sfxn4 (Sideroflexin-4), Danio rerio

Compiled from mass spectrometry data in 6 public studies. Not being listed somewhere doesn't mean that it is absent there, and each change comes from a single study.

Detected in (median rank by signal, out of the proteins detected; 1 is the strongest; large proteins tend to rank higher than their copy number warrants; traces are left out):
brain	no. 290 of 800 (1 study)
retina	no. 610 of 1300 (1 study)
PAC2 cells	no. 2600 of 6400 (1 study)
ventricle	no. 2500 of 5000 (1 study)
atrium	no. 3200 of 5300 (1 study)
larval trunk	no. 3800 of 6800 (1 study)
larva	no. 4000 of 6000 (1 study)